== Transgelin-2 (TAGLN2), Homo sapiens (entries 1 to 264 of 1585) ==

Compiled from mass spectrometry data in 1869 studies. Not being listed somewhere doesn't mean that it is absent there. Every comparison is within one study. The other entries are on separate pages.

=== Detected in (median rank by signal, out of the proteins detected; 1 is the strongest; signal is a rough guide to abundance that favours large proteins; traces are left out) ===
- IMR-90 cells: rank 16 of 7500 (1 study)
- epithelial cells: rank 11 of 2900 (1 study)
- SNU-387 cells: rank 22 of 6300 (2 studies, 15 to 28)
- urothelial cells (Homo sapiens with BK polyomavirus): rank 27 of 7500 (1 study)
- urothelial cells: rank 27 of 7500 (1 study)
- MFM223 and MDA-MB-231 cells: rank 31 of 6900 (1 study)
- LX-2 cells: rank 33 of 7300 (2 studies, 17 to 49)
- NCI-H23 cells: rank 28 of 5400 (2 studies, 26 to 31)
- hematopoietic stem cells: rank 23 of 3500 (1 study)
- peripheral blood leukocytes: rank 26 of 4100 (1 study)
- endothelial colony forming cells: rank 38 of 8300 (1 study)
- HCC1937 cells: rank 27 of 4100 (1 study)
- SeAx cells: rank 25 of 3500 (1 study)
- lung microvascular endothelial cells: rank 29 of 4600 (1 study)
- leukemic stem/progenitor cells: rank 38 of 7800 (1 study)
- platelets: rank 24 of 3100 (7 studies, 13 to 32)
- Hs68 cells: rank 15 of 1200 (1 study)
- HEL cells: rank 33 of 5500 (1 study)
- hTERT RPE-1 cells: rank 38 of 7100 (3 studies, 34 to 72)
- MDA-MB-436 cells: rank 19 of 1600 (1 study)
- UT-7 cells: rank 38 of 5900 (1 study)
- OPM-2 cells: rank 45 of 8100 (1 study)
- intestinal epithelial cell monolayers: rank 37 of 5500 (1 study)
- renal proximal tubular epithelial cells: rank 44 of 7500 (1 study)
- H292 cells: rank 21 of 1700 (1 study)
- olfactory neuroepithelial cells: rank 28 of 2900 (1 study)
- stem cell-derived islets: rank 36 of 4700 (1 study)
- NCI-H2030 cells: rank 43 of 6500 (2 studies, 30 to 56)
- iPSC-derived endothelial cells: rank 44 of 6700 (1 study)
- blood outgrowth endothelial cells: rank 49 of 8300 (1 study)
- HEL92.1.7 cells: rank 41 of 5800 (1 study)
- mature monocyte-derived dendritic cells (Homo sapiens with human herpesvirus 1): rank 33 of 3800 (1 study)
- OCI cells: rank 29 of 2900 (1 study)
- blood platelets: rank 28 of 2600 (4 studies, 15 to 56)
- lung endothelial cells: rank 50 of 8500 (1 study)
- renal proximal tubular epithelial cells (Homo sapiens with BK polyomavirus): rank 47 of 7500 (1 study)
- THP-1 cells (Homo sapiens with Mycobacterium marinum): rank 30 of 3100 (1 study)
- OCI-AML3 cells: rank 36 of 4300 (3 studies, 31 to 69)
- mobilized peripheral blood CD34+ cells: rank 50 of 8300 (1 study)
- fibroblasts (Homo sapiens with Murine respirovirus): rank 47 of 7300 (1 study)
- DU145 cells: rank 44 of 6200 (2 studies, 21 to 66)
- brain endothelial cells: rank 51 of 8500 (1 study)
- bronchial epithelial cells (Homo sapiens with Severe acute respiratory syndrome coronavirus 2): rank 41 of 5400 (1 study)
- monocyte-derived mature dendritic cells (Homo sapiens with Human alphaherpesvirus 1): rank 35 of 3900 (1 study)
- bronchial epithelial cells: rank 34 of 3600 (2 studies, 28 to 40)
- cholangiocytes: rank 49 of 7500 (1 study)
- MEG-01 cells: rank 48 of 7300 (2 studies, 36 to 61)
- SKM-1 cells: rank 44 of 6000 (1 study)
- BJ-5ta cells: rank 46 of 6400 (1 study)
- 1321N1 cells: rank 60 of 11000 (1 study)
- infrarenal aorta: rank 28 of 2300 (1 study)
- HUVEC-CS cells: rank 45 of 5900 (1 study)
- liver endothelial cells: rank 54 of 8400 (1 study)
- PANC-1 and stellate cell co-culture: rank 28 of 2200 (1 study)
- SaOS-2 cells: rank 50 of 7000 (1 study)
- luminal progenitor cells: rank 46 of 5800 (1 study)
- spleen: rank 35 of 3200 (1 study)
- jejunal enteroids: rank 51 of 6700 (1 study)
- bronchial epithelial cells (Homo sapiens with Severe acute respiratory syndrome-related coronavirus): rank 46 of 5400 (1 study)
- monocyte-derived mature dendritic cells: rank 39 of 3900 (1 study)
- cardiac endothelial cells: rank 58 of 8400 (1 study)
- SK-MEL-147 cells: rank 57 of 8000 (1 study)
- NCI-H1650 cells: rank 37 of 3300 (1 study)
- KGN cells: rank 41 of 4100 (3 studies, 33 to 74)
- kidney endothelial cells: rank 60 of 8500 (1 study)
- intrahepatic cholangiocarcinoma cell lines: rank 34 of 2700 (1 study)
- HEK293T cells (Homo sapiens with Severe acute respiratory syndrome coronavirus 2): rank 48 of 5200 (1 study)
- synovial fibroblasts: rank 31 of 2200 (3 studies, 23 to 190)
- monocyte-derived mature dendritic cells (Homo sapiens with Human alphaherpesvirus 2): rank 42 of 3900 (1 study)
- myoblasts (Homo sapiens with Zika virus): rank 39 of 3300 (1 study)
- HUVEC: rank 53 of 6000 (7 studies, 19 to 120)
- RERF-LC-KJ cells: rank 39 of 3300 (1 study)
- PLB-985 cells: rank 53 of 5900 (1 study)
- epithelium overlying fibroblastic foci: rank 35 of 2500 (1 study)
- LP-1 cells: rank 64 of 8100 (1 study)
- coronary artery endothelial cells: rank 44 of 3900 (4 studies, 29 to 200)
- PL-21 cells: rank 54 of 5700 (1 study)
- pancreatic ductal adenocarcinoma xenograft (Homo sapiens with Mus musculus): rank 38 of 2800 (1 study)
- bone marrow mesenchymal stromal cells: rank 50 of 4800 (2 studies, 40 to 60)
- kidney tubules: rank 51 of 5000 (1 study)
- QBI-293 cells: rank 61 of 7000 (1 study)
- AMO-1 cells: rank 46 of 3900 (2 studies, 45 to 47)
- myoblasts: rank 38 of 2700 (2 studies, 37 to 40)
- HMEC-1 cells: rank 43 of 3300 (1 study)
- RPE1 cells: rank 41 of 3000 (6 studies, 21 to 260)
- KURAMOCHI cells: rank 54 of 5100 (1 study)
- BEAS-2B cells: rank 38 of 2500 (3 studies, 19 to 100)
- mature monocyte-derived dendritic cells (Homo sapiens with human herpesvirus 2): rank 47 of 3800 (1 study)
- SK-BR-3 cells: rank 57 of 5600 (3 studies, 35 to 92)
- SGBS preadipocytes: rank 39 of 2600 (1 study)
- A549-ACE2 cells (Homo sapiens with Severe acute respiratory syndrome-related coronavirus): rank 58 of 5700 (1 study)
- A1847 cells: rank 51 of 4400 (1 study)
- dermal lymphatic endothelial cells: rank 53 of 4600 (1 study)
- ABC-1 cells: rank 45 of 3300 (1 study)
- PNT1A cells: rank 57 of 5300 (1 study)
- ARPE-19 cells: rank 64 of 6600 (2 studies, 29 to 98)
- WPMY-1 cells: rank 44 of 3100 (1 study)
- hepatocyte-like cells: rank 46 of 3300 (1 study)
- LS180 cells: rank 85 of 11000 (1 study)
- SK-OV-3 cells: rank 52 of 3900 (5 studies, 7 to 120)
- A549 cells (Homo sapiens with Influenza B virus): rank 61 of 5300 (1 study)
- BeWo b30 cells: rank 53 of 4000 (1 study)
- HPAC cells: rank 41 of 2400 (3 studies, 40 to 100)
- DKFZ-BT40 cells: rank 63 of 5600 (1 study)
- CD34+ hematopoietic stem/progenitor cells: rank 70 of 7000 (1 study)
- SET-2 cells: rank 65 of 5900 (1 study)
- RPTEC/TERT1 cells: rank 49 of 3300 (2 studies, 40 to 58)
- AGS cells: rank 62 of 5300 (3 studies, 43 to 160)
- HCA2 fibroblasts: rank 38 of 2000 (1 study)
- memory T cells: rank 65 of 5500 (1 study)
- Burkitt lymphoma tumor: rank 61 of 4900 (1 study)
- A375R cells: rank 66 of 5600 (1 study)
- OECM-1 cells: rank 72 of 6700 (1 study)
- dermal fibroblasts: rank 64 of 5300 (10 studies, middle half 43 to 140)
- OCI-AML5 cells: rank 68 of 5900 (1 study)
- CFPAC-1 cells: rank 42 of 2200 (2 studies, 32 to 51)
- SUM159PT cells: rank 68 of 5600 (6 studies, 29 to 140)
- honeycomb cyst airway: rank 54 of 3500 (1 study)
- alveoli: rank 34 of 1400 (1 study)
- mature monocyte-derived dendritic cells: rank 56 of 3800 (1 study)
- MRC-5 cells (Homo sapiens with Simian adenovirus Y25 with Severe acute respiratory syndrome coronavirus 2): rank 70 of 5900 (1 study)
- tumor pericytes: rank 68 of 5600 (1 study)
- aortic endothelial cells: rank 72 of 6100 (2 studies, 48 to 97)
- trophectoderm-like cells: rank 86 of 8600 (1 study)
- astrocytes: rank 59 of 4000 (3 studies, 52 to 190)
- bone marrow mesenchymal progenitor cells: rank 55 of 3500 (1 study)
- cardiac fibroblasts: rank 53 of 3200 (2 studies, 28 to 78)
- intestinal organoid monolayers (Homo sapiens with microbial community): rank 75 of 6300 (1 study)
- RCC4 cells: rank 75 of 6300 (1 study)
- femoral artery: rank 57 of 3600 (1 study)
- H226 cells: rank 53 of 3100 (1 study)
- ME-1 cells: rank 72 of 5800 (1 study)
- bone marrow mesenchymal stem cells: rank 60 of 4000 (3 studies, 14 to 150)
- tumor interstitial fluid: rank 36 of 1400 (2 studies, 31 to 40)
- umbilical vein endothelial cells: rank 62 of 4100 (6 studies, 30 to 120)
- epidermal keratinocytes: rank 52 of 2900 (3 studies, 33 to 840)
- transplanted colon organoids: rank 66 of 4700 (1 study)
- bone marrow leukemic blasts: rank 45 of 2200 (1 study)
- JHOC-5 cells: rank 80 of 6900 (2 studies, 62 to 99)
- myotubes: rank 49 of 2500 (3 studies, 33 to 250)
- imBMEP-A cells: rank 58 of 3500 (1 study)
- MV4-11 cells: rank 78 of 6300 (6 studies, 37 to 160)
- aortic smooth muscle cells: rank 71 of 5300 (1 study)
- umbilical cord blood: rank 46 of 2200 (1 study)
- kidney tubular epithelial cells: rank 95 of 9200 (1 study)
- LM3 cells: rank 72 of 5300 (1 study)
- A-498 cells: rank 72 of 5300 (2 studies, 65 to 80)
- SKOV3-IP1 cells: rank 79 of 6300 (1 study)
- activated CD4+ T cells: rank 59 of 3400 (1 study)
- lentoid bodies: rank 94 of 8700 (1 study)
- colon goblet cells: rank 84 of 6800 (1 study)
- BJ fibroblasts: rank 51 of 2500 (1 study)
- pancreatic tumor: rank 73 of 5100 (4 studies, 16 to 120)
- pancreatic stellate cells: rank 52 of 2600 (2 studies, 36 to 69)
- low-grade serous ovarian carcinoma cell lines: rank 76 of 5500 (1 study)
- fibroblastic foci: rank 46 of 2000 (2 studies, 41 to 51)
- H4 neuroglioma cells: rank 61 of 3500 (1 study)
- AsPC-1 cells: rank 66 of 4000 (3 studies, 64 to 120)
- induced regulatory T cells: rank 62 of 3500 (1 study)
- Calu-3 cells (Homo sapiens with Severe acute respiratory syndrome coronavirus 2): rank 90 of 7400 (4 studies, 32 to 190)
- head and neck squamous cell carcinoma tumor: rank 100 of 9200 (1 study)
- ReN-derived astrocytes: rank 51 of 2300 (1 study)
- HFFF2 cells: rank 87 of 6700 (1 study)
- THP-1 cells: rank 71 of 4400 (19 studies, middle half 45 to 170)
- gastric cancer cell lines: rank 93 of 7500 (1 study)
- MCF10A cells: rank 63 of 3400 (11 studies, middle half 58 to 100)
- CD4+ CAR-T cells: rank 77 of 5100 (1 study)
- AC16 cells: rank 88 of 6500 (2 studies, 47 to 130)
- T-REx-293 cells: rank 92 of 7100 (2 studies, 88 to 96)
- N/TERT keratinocytes: rank 75 of 4700 (1 study)
- NT2 cells: rank 86 of 6100 (2 studies, 68 to 100)
- RPMI-8226 cells: rank 77 of 4900 (3 studies, 60 to 79)
- keratinocytes: rank 70 of 4000 (5 studies, 53 to 170)
- enteroids: rank 89 of 6300 (1 study)
- HFF-1 cells (Homo sapiens with Monkeypox virus): rank 62 of 3000 (1 study)
- lung: rank 63 of 3100 (11 studies, middle half 42 to 100)
- regulatory T cells: rank 64 of 3100 (1 study)
- glioma stem cells: rank 97 of 7000 (3 studies, 39 to 360)
- JSQ-3 cells: rank 66 of 3300 (1 study)
- SW1990 cells: rank 97 of 7000 (1 study)
- MDA-MB-468 cells: rank 91 of 6200 (4 studies, 40 to 160)
- lymphoma cell lines: rank 110 of 9100 (1 study)
- hTERT-BJ-5ta fibroblasts: rank 56 of 2300 (1 study)
- AML cells: rank 90 of 5800 (4 studies, 23 to 190)
- T47D cells: rank 76 of 4300 (8 studies, middle half 64 to 180)
- mesangial cells: rank 98 of 6800 (1 study)
- rectal cancer: rank 75 of 4000 (1 study)
- A549 cells (Homo sapiens with Simian adenovirus Y25 with Severe acute respiratory syndrome coronavirus 2): rank 95 of 6400 (1 study)
- THP-1 macrophages: rank 82 of 4800 (11 studies, middle half 72 to 100)
- peripheral blood leukemia cells: rank 90 of 5600 (3 studies, 41 to 160)
- NCI-H292 cells: rank 54 of 2000 (1 study)
- H1975 cells: rank 66 of 3000 (1 study)
- carotid artery: rank 42 of 1200 (2 studies, 30 to 54)
- H441 cells: rank 100 of 7600 (3 studies, 31 to 520)
- coronary artery smooth muscle cells: rank 72 of 3600 (2 studies, 67 to 78)
- MDA-MB-415 cells: rank 77 of 4000 (1 study)
- amnion: rank 56 of 2100 (1 study)
- gingival fibroblasts (Homo sapiens with Human alphaherpesvirus 1): rank 88 of 5200 (1 study)
- HGEK-16 gingival keratinocytes (Homo sapiens with Aggregatibacter aphrophilus with Aggregatibacter actinomycetemcomitans): rank 71 of 3300 (1 study)
- cancer-associated fibroblasts: rank 100 of 6700 (2 studies, 78 to 120)
- alveolar type 2 epithelial cells: rank 63 of 2600 (1 study)
- CD3+ T cells: rank 69 of 3100 (1 study)
- epidermis of skin equivalent: rank 75 of 3700 (1 study)
- GP2d cells: rank 98 of 6200 (1 study)
- PC-3 cells: rank 95 of 5800 (10 studies, middle half 70 to 190)
- lung tumor: rank 86 of 4700 (5 studies, 29 to 530)
- HPNE cells: rank 64 of 2600 (2 studies, 57 to 72)
- KG-1 cells: rank 98 of 6000 (1 study)
- HBEC3-KT cells: rank 86 of 4600 (1 study)
- A375 cells: rank 95 of 5600 (16 studies, middle half 68 to 130)
- MM6 cells: rank 98 of 5900 (1 study)
- colorectal tumor: rank 81 of 4000 (5 studies, 49 to 350)
- brain microvascular endothelial cells: rank 89 of 4900 (5 studies, 82 to 92)
- Caki-1 cells: rank 60 of 2200 (3 studies, 20 to 180)
- breast tumor: rank 73 of 3200 (9 studies, middle half 57 to 110)
- CD4+CCR6+ T cells: rank 91 of 5000 (1 study)
- ACH-3P cells: rank 66 of 2600 (1 study)
- KMS-34 cells: rank 89 of 4700 (1 study)
- jejunal mucosa: rank 100 of 6400 (1 study)
- DAOY cells: rank 100 of 5900 (2 studies, 64 to 140)
- MRC-5 cells: rank 78 of 3500 (3 studies, 35 to 85)
- HGEK-16 gingival keratinocytes (Homo sapiens with Aggregatibacter actinomycetemcomitans): rank 76 of 3300 (1 study)
- ERα-CALUX cells: rank 91 of 4700 (1 study)
- dental pulp stem cells: rank 88 of 4400 (1 study)
- WM239A cells: rank 110 of 7200 (1 study)
- podocytes: rank 69 of 2700 (2 studies, 38 to 100)
- Huh7 xenograft tumor (Homo sapiens with Mus musculus): rank 89 of 4400 (1 study)
- HFFF-TERT fibroblasts (Homo sapiens with Vaccinia virus): rank 110 of 6900 (2 studies, 54 to 170)
- PSN1 cells: rank 130 of 8900 (1 study)
- aortic valve: rank 84 of 3800 (1 study)
- colorectal cancer organoids: rank 92 of 4600 (4 studies, 86 to 100)
- prostate tumor orthograft (Homo sapiens with Mus musculus): rank 74 of 3000 (1 study)
- oral squamous cell carcinoma: rank 92 of 4600 (1 study)
- ovarian tumor: rank 120 of 7300 (3 studies, 64 to 140)
- LPS141 cells: rank 120 of 8200 (1 study)
- Mono-Mac-6 cells: rank 110 of 6000 (1 study)
- OCI-AML2 cells: rank 100 of 5200 (2 studies, 86 to 110)
- endometrial stromal cells: rank 49 of 1300 (1 study)
- H1944 cells: rank 71 of 2700 (1 study)
- HT-1080 cells: rank 98 of 5000 (5 studies, 67 to 320)
- HT-29 cells: rank 120 of 7100 (6 studies, 53 to 620)
- conventional CD4+ T cells: rank 76 of 3000 (1 study)
- naive B cells: rank 80 of 3300 (2 studies, 41 to 120)
- small airway: rank 72 of 2600 (1 study)
- metastatic tumor: rank 64 of 2100 (1 study)
- HGEK-16 gingival keratinocytes (Homo sapiens with Aggregatibacter aphrophilus): rank 81 of 3300 (1 study)
- NIH:OVCAR-3 cells: rank 99 of 4900 (1 study)
- A549 cells (Homo sapiens with Severe acute respiratory syndrome coronavirus 2): rank 90 of 4100 (4 studies, 81 to 150)
- osteosarcoma cells: rank 120 of 7100 (1 study)
- pancreatic duct-like organoids: rank 100 of 5200 (2 studies, 72 to 130)
- KG-1a cells: rank 110 of 6000 (1 study)
- CD34+ bone marrow cells: rank 92 of 4100 (1 study)
- granulosa cells: rank 91 of 4000 (4 studies, 53 to 170)
- ES-2 cells: rank 100 of 4800 (1 study)
- RS4;11 cells: rank 110 of 5800 (1 study)
- HPAF-II cells: rank 75 of 2700 (3 studies, 30 to 140)
- CD4+ T cells: rank 75 of 2700 (5 studies, 39 to 650)
- Merkel cell carcinoma xenograft tumor (Homo sapiens with Mus musculus): rank 150 of 11000 (1 study)
- HFFF-TERT fibroblasts: rank 120 of 6900 (2 studies, 55 to 190)
- giant cell tumor of bone cells: rank 120 of 7000 (1 study)
- A431 cells: rank 110 of 6200 (4 studies, 12 to 710)
- U2OS cells: rank 110 of 5200 (18 studies, middle half 42 to 160)
- cultured cancer cells: rank 140 of 8300 (1 study)
- thymus: rank 82 of 3100 (1 study)